== ADP-ribosylation factor (arf4a) in Danio rerio ==

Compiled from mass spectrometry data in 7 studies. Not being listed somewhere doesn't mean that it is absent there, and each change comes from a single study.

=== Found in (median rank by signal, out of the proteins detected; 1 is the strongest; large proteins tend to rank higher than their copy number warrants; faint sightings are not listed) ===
* endothelial cells | #270 of 2000 (1 study)
* PAC2 cells | #500 of 6400 (1 study)
* liver | #1200 of 5200 (1 study)
* sperm | #2500 of 4700 (1 study)
* larval trunk | #3000 of 5700 (1 study)
* atrium | #3000 of 5300 (1 study)
* ventricle | #3000 of 5000 (1 study)

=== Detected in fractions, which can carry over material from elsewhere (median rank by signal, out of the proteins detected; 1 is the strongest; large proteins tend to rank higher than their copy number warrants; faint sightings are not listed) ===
* lens, nucleus | #290 of 1500 (1 study)
* lens, cortex | #440 of 1600 (1 study)

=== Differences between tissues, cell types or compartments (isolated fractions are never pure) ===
* lens nucleus vs lens cortex, in lens of adult wild-type AB zebrafish: 1.7x higher (n=3)